Glycine max LOC100305936 – Large ribosomal subunit protein uL15/eL18 domain-containing protein [C6SX86]

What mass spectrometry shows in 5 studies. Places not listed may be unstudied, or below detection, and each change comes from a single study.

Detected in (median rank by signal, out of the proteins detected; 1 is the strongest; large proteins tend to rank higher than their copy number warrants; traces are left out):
  root; #230 of 5500 (1 study)
  radicle; #360 of 3100 (1 study)
  alternative protein food; #490 of 4300 (1 study)
  leaf; #760 of 7200 (1 study)
  tofu; #580 of 1300 (1 study)